**ugt-58, Putative UDP-glucuronosyltransferase ugt-58 in Caenorhabditis elegans**

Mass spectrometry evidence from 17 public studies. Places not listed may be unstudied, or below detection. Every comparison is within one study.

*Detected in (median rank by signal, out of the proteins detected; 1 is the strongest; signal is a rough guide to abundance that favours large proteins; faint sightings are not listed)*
* L4 larva | #1400 of 6000 (1 study)
* whole animal | #1500 of 5500 (2 studies, 1200 to 1700)
* whole body | #1800 of 5200 (6 studies, 1400 to 2700)
* whole organism | #1800 of 4800 (4 studies, 1400 to 2900)
* larva | #1700 of 3300 (1 study)
* intestine | #1500 of 2100 (1 study)
* young adult | #2500 of 5200 (2 studies, 2000 to 3100)

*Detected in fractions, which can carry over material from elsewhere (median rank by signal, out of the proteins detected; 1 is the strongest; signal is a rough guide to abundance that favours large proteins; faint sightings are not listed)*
* L4 larva, mitochondria | #610 of 5900 (1 study)

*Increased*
* L3 larvae (exiting dauer) vs dauer larvae [whole daf-2(e1370) mutant Caenorhabditis elegans larvae]: 7-fold (n=3)

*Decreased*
* day 6 vs day 0, wild type [insoluble protein aggregates from Caenorhabditis elegans]: 1.6-fold (n=3)
* day 5 vs day 1 of adulthood, wild type [whole adult C. elegans worms]: 2.6-fold (n=4)
* daf-2(e1370) vs wild type, both at day 15 of adulthood [whole adult C. elegans worms]: 3.3-fold (n=4)

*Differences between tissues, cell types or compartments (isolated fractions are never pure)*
* gonad vs intestine, single-worm tissue [Caenorhabditis elegans]: quantified only in intestine, 1 worm (n=6)
* gonad vs intestine, tissue pooled from five worms [Caenorhabditis elegans]: quantified only in intestine, 5 worms (n=4)